Plasma metabolites of Dp16-2xIfnrs versus wild-type mice, positive-ion LC-MS

Dp16 mice carry an extra copy of the part of mouse chromosome 16 that corresponds to much of human chromosome 21 and model Down syndrome. This region contains a cluster of four interferon receptor genes. In Dp16-2xIfnrs mice, genome editing restores that cluster to two copies while the remainder of the duplication is kept. Adult plasma of both sexes was compared with wild-type plasma by untargeted positive-mode LC-MS.

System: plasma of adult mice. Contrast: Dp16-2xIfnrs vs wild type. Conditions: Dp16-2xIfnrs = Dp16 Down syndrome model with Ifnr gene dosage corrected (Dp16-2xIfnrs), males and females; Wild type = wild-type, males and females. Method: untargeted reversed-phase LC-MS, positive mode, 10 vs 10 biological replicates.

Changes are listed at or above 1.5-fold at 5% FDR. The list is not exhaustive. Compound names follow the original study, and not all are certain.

Of 69 compounds compared, 2 were higher and none lower in “Dp16-2xIfnrs” than in “Wild type”.

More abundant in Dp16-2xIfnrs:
* Hypotaurine	4.8x, 8/10 agree
* Glutathione	2.4x, 9/10 agree

Hypotaurine and glutathione are higher in the corrected line, as they are in Dp16 mice with the full receptor dosage. This suggests these changes do not depend on extra interferon receptor copies. Red blood cells are rich in glutathione, so blood-cell release during collection could contribute to plasma levels.